Uncharacterized protein YLR036C (YLR036C), Saccharomyces cerevisiae

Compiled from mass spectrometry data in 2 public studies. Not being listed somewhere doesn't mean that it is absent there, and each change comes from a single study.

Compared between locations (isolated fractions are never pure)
  Saccharomyces cerevisiae cells expressing Elo3 bait grown in SCD complete medium | Elo3-isolated ER membranes vs whole cell lysate | 34× higher (n=3)
  Saccharomyces cerevisiae cells expressing Rtn1 bait grown in SCD complete medium | Rtn1-isolated ER membranes vs whole cell lysate | 40× higher (n=3)

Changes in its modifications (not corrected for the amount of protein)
  S11 phosphorylation (Q07986): Saccharomyces cerevisiae wild-type cells grown in synthetic dextrose complete medium | nitrogen starvation vs exponential growth, wild type | 3.3× higher (n=6)
  S7 phosphorylation (Q07986): Saccharomyces cerevisiae wild-type cells grown in synthetic dextrose complete medium | nitrogen starvation vs exponential growth, wild type | 1.8× lower (n=6)
  T9 phosphorylation (Q07986): Saccharomyces cerevisiae wild-type cells grown in synthetic dextrose complete medium | nitrogen starvation vs exponential growth, wild type | 5.6× higher (n=6)